Title: Adgrg7 (Adhesion G-protein coupled receptor G7), Mus musculus

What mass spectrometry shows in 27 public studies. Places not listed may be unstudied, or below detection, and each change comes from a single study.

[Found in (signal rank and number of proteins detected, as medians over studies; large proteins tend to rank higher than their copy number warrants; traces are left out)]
feces (microbial community with Mus musculus) | #290 of 750 (1 study)
colon epithelium (Mus musculus with Citrobacter rodentium) | #1200 of 6300 (1 study)
intestinal crypts | #1000 of 3800 (2 studies, 770 to 1300)
colon epithelial cells | #1300 of 5800 (4 studies, 980 to 1500)
small intestine epithelium | #1400 of 4900 (1 study)
intestine | #2300 of 7600 (3 studies, 600 to 3600)
intestinal organoids | #1800 of 4600 (3 studies, 1700 to 1900)
intestinal epithelial cells | #2500 of 7300 (1 study)
jejunum | #2700 of 7600 (2 studies, 1000 to 4400)
distal colon | #2600 of 6000 (1 study)
proximal colon | #2700 of 5900 (1 study)
ileum | #2800 of 6100 (1 study)
small intestine | #2900 of 6000 (2 studies, 2200 to 3700)
large intestine | #3300 of 7300 (1 study)
mast cells | #3200 of 6600 (1 study)
colon | #3800 of 8200 (4 studies, 2300 to 5200)

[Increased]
differentiated enterocyte-like state (Wnt inhibition with IWP-2) vs crypt-like state (Wnt stimulation with CHIR99021) — mini-gut organoids grown from mouse Lgr5+ intestinal stem cells in Matrigel — 3x (n=3)
differentiated (Wnt inhibition, IWP-2) vs crypt-like (Wnt stimulation, CHIR99021) — mini-gut organoids grown in Matrigel from mouse Lgr5+ intestinal stem cells — 3x (n=3)
4-OHT-induced Cdk8 deletion (Cdk8/19 knockout) vs ethanol vehicle — small intestinal organoids from VillinCreER T2 Cdk8 flox/flox Cdk19 knockout mice — 1.6x (n=3)

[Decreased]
wild-type C. rodentium-attached cells (6 dpi) vs uninfected — EpCAM+ colonic epithelial cells sorted from distal colon of C57BL/6 mice — 1.4x (n=3)
CRM12 C. rodentium-attached cells (6 dpi) vs uninfected — EpCAM+ colonic epithelial cells sorted from distal colon of C57BL/6 mice — 1.5x (n=3)